Title: SUB2 – ATP-dependent RNA helicase SUB2 in Candida albicans

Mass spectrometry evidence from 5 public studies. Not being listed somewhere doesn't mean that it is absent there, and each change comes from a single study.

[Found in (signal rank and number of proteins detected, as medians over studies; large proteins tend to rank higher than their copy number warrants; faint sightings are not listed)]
cultured cells  rank 200 of 3600 (3 studies, 170 to 260)
bone marrow-derived macrophages (Mus musculus with Candida albicans)  rank 880 of 9300 (1 study)

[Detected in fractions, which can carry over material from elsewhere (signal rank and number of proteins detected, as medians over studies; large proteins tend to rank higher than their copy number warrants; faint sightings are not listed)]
cultured cells, mitochondria  rank 150 of 2000 (1 study)